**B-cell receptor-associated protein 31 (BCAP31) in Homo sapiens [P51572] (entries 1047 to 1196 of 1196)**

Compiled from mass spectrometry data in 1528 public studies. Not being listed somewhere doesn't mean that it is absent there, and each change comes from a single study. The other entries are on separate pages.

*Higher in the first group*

• cultured human cells (FamB set); Torin plus ATR inhibitor vs Torin alone: 1.6-fold (n=4)
• cultured human cells; STM METTL3 inhibitor vs DMSO: 1.6-fold (n=4)
• adipocytes differentiated in culture from stromal vascular fraction cells of human subcutaneous adipose tissue; rosiglitazone vs solvent control: 2.6-fold (n=7)
• patient-derived GNS166 glioma stem cells cultured as adherent neural stem cell cultures; 5 µM FRB56 vs untreated: 1.6-fold (n=4)
• human HCT116 colorectal cancer cells; CSC-enriched spheroids in serum-free 3D culture vs adherent parental cells in serum-containing medium: 1.9-fold (n=3)
• human HFFF-TERT fibroblasts, cell-surface glycoprotein enrichment; vaccinia virus infection (18 h) vs mock: 1.7-fold (n=2)
• human HMC3 microglial cells; Torin2 (24 h) vs DMSO: 1.6-fold (n=3)
• human HT-1080 fibrosarcoma cells; miR-940 overexpression vs control pre-miR transfection: 1.5-fold (n=4)
• human HT-1080 cells; PSTK knockout vs wild type: 1.6-fold (n=5)
• NP-40-insoluble fraction of human IMR90 lung fibroblasts; replicative senescent vs proliferative, both ATP-supplemented: 1.6-fold (n=4)
• proliferative early-passage human IMR90 lung fibroblasts; Inflachromene (5 days) vs untreated: 2.3-fold (n=3)
• human iPSC-derived NGN2-induced glial-free excitatory neurons (igNeurons) differentiated from iPSCs; 9 days of differentiation vs undifferentiated iPSCs: 1.7-fold (n=3)
• human H9 embryonic stem cell-derived induced neurons at day 20 of differentiation; ATG12 knockout vs wild type: 1.4-fold (n=4)
• small extracellular vesicles from the supernatant of human iPSC-derived astrocytes; JC polyomavirus infection (day 14) vs mock infection: 1.5-fold (n=4)
• human induced pluripotent stem cells differentiated into keratinocytes in culture; day 17 of differentiation vs day 0: 2-fold (n=5)
• human NGN3-inducible iPSC-derived neurons (NGN3m line) differentiated in culture; day 1 vs day 0 of doxycycline-induced NGN3 differentiation: 1.8-fold (n=3)
• human NGN3-inducible iPSC-derived neurons (NGN3m line) differentiated in culture; day 3 vs day 0 of doxycycline-induced NGN3 differentiation: 1.8-fold (n=3)
• human NGN3-inducible iPSC-derived neurons (NGN3m line) differentiated in culture; day 5 vs day 0 of doxycycline-induced NGN3 differentiation: 1.9-fold (n=3)
• human Ff-I01 iPSCs differentiated into hepatocyte-like cells in 2D culture; day 4 of differentiation vs day 0 iPSCs: 4.1-fold (n=2)
• human Ff-I01 iPSCs differentiated into hepatocyte-like cells in 2D culture; day 7 of differentiation vs day 0 iPSCs: 5.5-fold (n=3)
• human Ff-I01 iPSCs differentiated into hepatocyte-like cells in 2D culture; day 9 of differentiation vs day 0 iPSCs: 5.6-fold (n=3)
• human Ff-I01 iPSCs differentiated into hepatocyte-like cells in 2D culture; day 11 of differentiation vs day 0 iPSCs: 5.8-fold (n=3); this study has 3 more such comparisons
• human jejunal enteroids derived from adult stem cells; apical-out suspension culture vs Matrigel culture, both in differentiation medium for 6 days: 1.6-fold (n=4)
• human K562 cells with SNORD98 gene inactivated; PMA vs untreated, in SNORD98-inactivated cells: 1.5-fold (n=4)
• NP-40-soluble proteins of human K562 cells; heat shock (1 h recovery) vs mock shock: 1.3-fold (n=3)
• lysosomes isolated by Lyso-IP from human K562 CRISPRi cells (total lysosomal extract); ATP6V1E1 knockdown vs non-targeting control: 1.4-fold (n=3)
• human Kasumi-1 cells; venetoclax (6 h) vs vehicle: 1.5-fold (n=3)
• immune cell-depleted cell pellets (tumor, hepatocyte and stromal cells) from liver tissue of patients with hepatocellular carcinoma; hepatocellular carcinoma tumor vs adjacent non-tumorous liver: 2.6-fold (n=29)
• RIPA-soluble protein fraction of human liver tissue; severe alcohol-related hepatitis vs healthy liver: 1.6-fold (n=11)
• RIPA-insoluble protein fraction of human liver tissue; severe alcohol-related hepatitis vs healthy liver: 1.9-fold (n=11)
• human LNCaP prostate cancer cells grown in 2D culture; apalutamide-resistant vs parental: 2.2-fold (n=3)
• human LNCaP prostate cancer cells vs human RWPE-1 benign prostate epithelial cells; LNCaP prostate cancer cells vs benign RWPE-1 cells, both in MEM: 1.5-fold (n=3)
• human LNCaP cells grown in charcoal-stripped serum medium; 10 nM R1881 vs ethanol vehicle: 1.6-fold (n=3)
• human LNCaP cells; compound T (48 h) vs DMSO: 1.6-fold (n=3)
• monocyte-derived myeloid cells from healthy human blood donors vs monocytes from healthy human blood donors; M1 macrophages vs monocytes: 5.9-fold (n=3)
• monocyte-derived myeloid cells from healthy human blood donors vs monocytes from healthy human blood donors; M2 macrophages vs monocytes: 5.7-fold (n=3)
• human MCF-7 breast cancer cells FACS-sorted from 3D spheroids; co-culture with neural progenitor cells vs spheroids alone: 1.5-fold (n=4)
• human MCF7 breast cancer cells; long-term estrogen-deprived (LTED) vs parental, both serum-starved and unstimulated: 3-fold (n=3)
• human MCF7 breast cancer cells; tamoxifen-resistant (TAMR) vs parental, both serum-starved and unstimulated: 3-fold (n=3)
• human MCF7 breast cancer cells; long-term estrogen-deprived (LTED) cells in their own estrogen-free medium vs parental cells in normal medium: 2.9-fold (n=3)
• human MCF7 breast cancer cells; tamoxifen-resistant (TAMR) cells with 4-hydroxytamoxifen vs parental cells in normal medium: 2.5-fold (n=3)
• human MCF7 breast cancer cells; long-term estrogen deprivation vs parental regular medium: 3.1-fold (n=3)
• human MDA-MB-231 breast cancer cells; palbociclib (7 days) vs DMSO, in serum-containing medium: 1.6-fold (n=2)
• human MDA-MB-231 breast cancer cells; palbociclib (7 days) vs DMSO, serum-free medium for the last 24 h: 1.7-fold (n=3)
• serum-free culture medium of human MDA-MB-231 breast cancer cells; palbociclib (7 days) vs DMSO: 3.7-fold (n=3)
• human MM.1S multiple myeloma cells; E14 (1 µM, 18 h) vs DMSO: 2.3-fold (n=4)
• conditioned medium of immortalized Duchenne muscular dystrophy human myotubes; TGFb1 (20 ng/ml, 5 h) vs untreated, both with control siRNA: 2.4-fold (n=3)
• human OMM2.5 uveal melanoma cells expressing Cas9 with a doxycycline-inducible CDS2 sgRNA; doxycycline-induced CDS2 knockout vs DMSO vehicle: 1.3-fold (n=3)
• pancreatic cells differentiated in vitro from human embryonic stem cell line HUES8; day 59 duct-like organoids vs day 13 pancreatic progenitors: 1.8-fold (n=3)
• human PaTu-8902 pancreatic cancer cells; 5 uM brequinar (7 days) vs DMSO: 1.5-fold (n=3)
• human PaTu-8988T pancreatic cancer cells; 5 uM brequinar (24 h) vs DMSO: 1.3-fold (n=3)
• human PC3 prostate cancer cells vs human RWPE-1 benign prostate epithelial cells; PC3 prostate cancer cells vs benign RWPE-1 cells, both in MEM: 1.8-fold (n=3)
• human RPTEC/TERT1 renal proximal tubular epithelial cells; FLCN knockout vs FLCN wild-type: 1.6-fold (n=3)
• human SH-SY5Y neuroblastoma cells; retinoic acid in 10% FBS for 6 days vs undifferentiated: 3.2-fold (n=3)
• human SH-SY5Y neuroblastoma cells; retinoic acid then retinoic acid plus TPA in 10% FBS for 6 days vs undifferentiated: 3.1-fold (n=3)
• human SH-SY5Y neuroblastoma cells; retinoic acid in 3% FBS for 6 days vs undifferentiated: 2.6-fold (n=3)
• human SH-SY5Y neuroblastoma cells; differentiation for 10 days vs undifferentiated, wild type: 2.2-fold (n=3)
• skin biopsies of human volunteers and psoriasis patients; lesional vs normally looking skin of psoriasis patients: 1.7-fold (n=5)
• full-thickness skin biopsies from leg wounds of healthy older adults; 2 days after wounding vs 1 day after wounding: 1.8-fold (n=14)
• sputum of adults and adolescents; primary ciliary dyskinesia vs cystic fibrosis before therapy: 1.7-fold (n=29)
• sputum of people with cystic fibrosis; ELX/TEZ/IVA treatment vs baseline before treatment: 2.2-fold (n=23)
• patient-derived SU-DIPGXIII diffuse midline glioma cells; FB23-2 (8 µM, 24 h) vs DMSO: 2.4-fold (n=3)
• human SUM159 breast cancer cells; MZ1-resistant vs parental: 2.7-fold (n=4)
• PMA-differentiated human THP-1 macrophages vs human THP-1 cells; PMA-differentiated M0 macrophages vs undifferentiated THP-1 monocytes: 2.8-fold (n=3)
• extracellular vesicles from human U266 multiple myeloma cells vs extracellular vesicles from human MM.1s multiple myeloma cells; U266 EVs vs MM.1s EVs: 2.7-fold (n=3)

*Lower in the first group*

• human A1847 ovarian cancer cells; thalidomide-degrader-resistant vs parental: 3-fold (n=4)
• primary B cells isolated from human peripheral blood and cultured; EBV infection (2 days) vs uninfected: 1.3-fold (n=3)
• primary B cells isolated from human peripheral blood and cultured; EBV infection (4 days) vs uninfected: 1.8-fold (n=3)
• primary B cells isolated from human peripheral blood and cultured; EBV infection (7 days) vs uninfected: 2-fold (n=3)
• primary B cells isolated from human peripheral blood and cultured; EBV infection (14 days) vs uninfected: 1.7-fold (n=3)
• primary B cells isolated from human peripheral blood and cultured; EBV infection (28 days) vs uninfected: 1.8-fold (n=3)
• large extracellular vesicles isolated from blood plasma of healthy adults; 7 days storage vs immediate processing, citrate tube: 3.4-fold (n=3)
• human Calu-3 cells; SARS-CoV-2 infection (24 h) vs mock: 1.5-fold (n=3)
• 10-week cortical organoids differentiated from human induced pluripotent stem cells vs human induced pluripotent stem cells (UCLiOO017-A-1 line); cortical organoids (IDMA medium) vs undifferentiated iPSCs: 2.7-fold (n=3)
• 10-week cortical organoids differentiated from human induced pluripotent stem cells vs human induced pluripotent stem cells (UCLiOO017-A-1 line); cortical organoids (BrainPhys medium) vs undifferentiated iPSCs: 2.9-fold (n=3)
• cultured human cells (FamC set); Torin vs DMSO: 1.5-fold (n=4)
• culture medium of human HaCaT keratinocytes; V8 protease (24 h) vs vehicle control: 15-fold (n=5)
• serum-free conditioned medium of human HBEC3-KT bronchial epithelial cells; EGFR L858R vs GFP, both with wild-type p53: 1.4-fold (n=3)
• human HEK293T cells; NDUFA8 knockout vs wild type: 1.7-fold (n=3)
• human HEK293T cells; ATP5PD knockout vs wild type: 1.6-fold (n=3)
• lysosomes purified from human HEK293T cells; LYSET knockout vs wild type: 1.9-fold (n=3)
• human HT-29 colorectal adenocarcinoma cells; 25 µM mitragynine (24 h) vs DMSO vehicle: 1.9-fold (n=5)
• human HT-29 colorectal adenocarcinoma cells; 50 µM mitragynine (24 h) vs DMSO vehicle: 1.6-fold (n=5)
• H9 human embryonic stem cells differentiating into induced neurons by NGN2 induction; day 2 vs day 0 of neuronal differentiation: 1.4-fold (n=2)
• H9 human embryonic stem cells differentiating into induced neurons by NGN2 induction; day 4 vs day 0 of neuronal differentiation: 1.8-fold (n=2)
• H9 human embryonic stem cells differentiating into induced neurons by NGN2 induction; day 6 vs day 0 of neuronal differentiation: 1.6-fold (n=2)
• H9 human embryonic stem cells differentiating into induced neurons by NGN2 induction; day 8 vs day 0 of neuronal differentiation: 1.4-fold (n=2)
• human iPSC-derived NGN2-induced glial-free excitatory neurons (igNeurons) differentiated from iPSCs; day 15 vs day 9 of differentiation: 2.1-fold (n=3)
• human K562 chronic myeloid leukemia cells and their imatinib-resistant derivative ImR; imatinib-resistant ImR vs parental K562, both drug-free: 1.8-fold (n=4)
• kidney organoids differentiated from human induced pluripotent stem cells; day 34 vs day 22 of differentiation: 1.6-fold (n=3)
• WHO grade I meningioma tumour tissue from patients; formalin-fixed paraffin-embedded vs fresh frozen preservation: 2.7-fold (n=8)
• human MOLM-14 acute myeloid leukemia cells; 100 nM crenolanib vs DMSO control: 1.3-fold (n=3)
• human MRC-5 lung fibroblast cells; baicalein vs control, both stimulated with TGF-β1: 1.6-fold (n=3)
• formalin-fixed paraffin-embedded pancreas tissue from people; pancreatoblastoma vs normal: 2.8-fold (n=9)
• formalin-fixed paraffin-embedded pancreas tissue from people; pancreatic ductal adenocarcinoma vs normal: 2-fold (n=9)
• formalin-fixed paraffin-embedded pancreas tissue from people; pancreatoblastoma vs acinar cell carcinoma: 2.5-fold (n=10)
• sonicate fluid from arthroplasty components removed at revision surgery from people; periprosthetic joint infection vs non-infectious arthroplasty failure: 1.7-fold (n=24)
• human SW620 colorectal adenocarcinoma cells vs human SW480 colorectal adenocarcinoma cells; SW620 vs SW480 cells: 1.6-fold (n=3)
• human THP-1 cells; Semliki Forest virus infection vs mock: 2-fold (n=4)
• culture supernatant of human U937 cells; TNF plus Smac mimetic plus IDN-6556 (7 h) vs untreated: 3.3-fold (n=4)
• culture supernatant of human U937 cells; IDN-6556 added to TNF plus Smac mimetic (7 h): 4.7-fold (n=4)
• tissue-engineered human veins; reconditioning with whole blood vs decellularized: 1.3-fold (n=15)

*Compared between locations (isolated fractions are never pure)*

• Homo sapiens extracellular vesicles; adipocyte-fraction EVs vs stromal vascular fraction EVs: 13-fold higher (n=11)
• Homo sapiens; primary adipocytes vs stromal vascular fraction: 3.6-fold higher (n=7)
• Homo sapiens; blood outgrowth endothelial cells vs umbilical vein endothelial cells, both untreated: 1.8-fold higher (n=3)
• extracellular vesicles isolated by density gradient from postmortem brain tissue of individuals with Alzheimer's disease; density fraction 4 (endo-lysosomal-enriched EVs) vs fraction 1 (plasma membrane-enriched EVs): 2.8-fold higher (n=8)
• extracellular vesicles isolated by density gradient from postmortem brain tissue of individuals with Alzheimer's disease; density fraction 8 vs fraction 1: 2.6-fold higher (n=5)
• Homo sapiens CD4+ T cells; membrane/organelle fraction vs cytosol, resting cells: 5-fold higher (n=3)
• cortical brain tissue of healthy adult humans; isolated cerebral vessels vs bulk cortical tissue: 26-fold higher (n=4)
• Homo sapiens cultured cells; nucleus vs cytoplasm in mock-infected cells: 2.6-fold lower (n=4)
• Homo sapiens; cultured fibroblasts vs cultured keratinocytes: 3.4-fold lower (n=5)
• Homo sapiens; embryonic stem cells vs foreskin fibroblasts: 1.7-fold lower (n=3)
• Homo sapiens; fibroblasts vs embryonic stem cells: 2.4-fold higher (n=3)
• Homo sapiens; fibroblasts vs iPSCs: 1.4-fold higher (n=3)
• Homo sapiens; foreskin fibroblasts vs H9 embryonic stem cells: 1.5-fold higher (n=3)
• Homo sapiens foreskin fibroblasts; nuclear vs cytoplasmic fraction, mock-infected: 1.9-fold lower (n=3)
• Homo sapiens; tumor cell regions vs cancer-associated fibroblast regions: 2.2-fold higher (n=3)
• Homo sapiens plasma membrane; HBMEC/ciB vs hCMEC/D3 plasma membrane: 1.6-fold higher (n=3)
• human HEK293T cells expressing cleavable epitope-tagged REEP5; microsomes vs cell lysate: 1.7-fold higher (n=3)
• human HEK293T cells expressing cleavable epitope-tagged SEC61b; microsomes vs cell lysate: 2.3-fold higher (n=3)
• Homo sapiens; HepG2 cells vs PH5CH hepatocytes: 1.7-fold lower (n=3)
• Homo sapiens; HT-29 cells vs iPSCs: 2.4-fold higher (n=3)
• Homo sapiens; HUVECs vs iPSCs: 3.4-fold higher (n=3)
• Homo sapiens; hiPS cells vs HEK293 cells, both carrying inducible KRAB-dCas9: 2.4-fold lower (n=3)
• Homo sapiens iPSC-derived cortical neurons; neurites vs somata, wild-type ZNF804A: 7.1-fold lower (n=5)
• extracellular vesicles from conditioned medium of human Jurkat cells; 100,000 g pellet vs 10,000 g pellet: 8.1-fold lower (n=3)
• sorted cells of the IDH1-mutant astrocytoma-derived line LGG275 after growth factor withdrawal; CD44-negative GLAST-negative oligodendrocyte-like cells vs CD44-positive GLAST-positive astrocyte-like cells: 1.7-fold lower (n=3)
• Homo sapiens; liver sinusoidal endothelial cells vs hepatocytes: 1.9-fold lower (n=3)
• Homo sapiens; MCF-7 vs HEK293 cells: 3.7-fold higher (n=3)
• extracellular vesicles from human MDA-MB-231 breast cancer cells; MoVes vs small EVs: 3.5-fold higher (n=3)
• human neural stem cells; nucleus vs whole cell input: 1.8-fold lower (n=4)
• Homo sapiens; islets vs exocrine tissue, non-pregnant: 1.7-fold lower (n=6)
• Homo sapiens; PC3 vs 22RV1 cells, both vehicle controls in full medium: 1.8-fold lower (n=2)
• Homo sapiens prefrontal cortex; large EVs vs small EVs, both from non-demented controls: 6.9-fold lower (n=3, technical repeats)
• Homo sapiens; RKO cells vs iPSCs: 1.9-fold higher (n=3)
• Homo sapiens; skull vs pelvis: 1.6-fold higher (n=15)
• human SW480 colorectal cancer cells; small membrane-bound remnants vs cell lysate: 3.6-fold lower (n=3)
• Homo sapiens; whole adipose tissue vs stromal vascular fraction: 1.9-fold higher (n=7)

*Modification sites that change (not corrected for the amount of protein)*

• K158 ubiquitination (GlyGly-Lys) (P51572): human A549-ACE2 cells; SARS-CoV-2 infection (24 h) vs mock: 5.9-fold higher (n=4)
• K159 ubiquitination (GlyGly-Lys) (P51572): human A549-ACE2 cells; SARS-CoV-2 infection (24 h) vs mock: 4.1-fold higher (n=4)
• K185 ubiquitination (diGly remnant on lysine) (P51572): human SH-SY5Y cells; CCNF knockout vs wild type: 1.7-fold higher (n=4)
• K204 ubiquitination (GlyGly-Lys) (P51572): human A549-ACE2 cells; SARS-CoV-2 infection (24 h) vs mock: 2.9-fold higher (n=4)
• K214 ubiquitination (GlyGly-Lys) (P51572): human A549-ACE2 cells; SARS-CoV-2 infection (24 h) vs mock: 3.3-fold higher (n=4)
• K221 ubiquitination (diGly remnant on lysine) (P51572): human SH-SY5Y cells; CCNF knockout vs wild type: 2.1-fold higher (n=4)
• K243 ubiquitination (GlyGly-Lys) (P51572): human A549-ACE2 cells; SARS-CoV-2 infection (24 h) vs mock: 2.7-fold lower (n=4)
• S216 phosphorylation (P51572): human OVCAR5 ovarian cancer cells; cisplatin for 24 h vs untreated, V5 control cells: 3.3-fold lower (n=4)
• S216 phosphorylation (P51572): human OVCAR5 ovarian cancer cells; cisplatin for 24 h vs untreated, V5-CT45 cells: 5.3-fold lower (n=4)
• S216 phosphorylation (P51572): human PANC-1 pancreatic carcinoma cells; vvDD-IL2 vaccinia virus infection vs mock: 1.4-fold lower (n=4)
• S216 phosphorylation (P51572): human retinal pigment epithelial cells; USP7 inhibitor (2 h) vs untreated: 1.9-fold higher (n=3)
• S216 phosphorylation (P51572): human retinal pigment epithelial cells; USP7 inhibitor (4 h) vs untreated: 1.9-fold higher (n=2)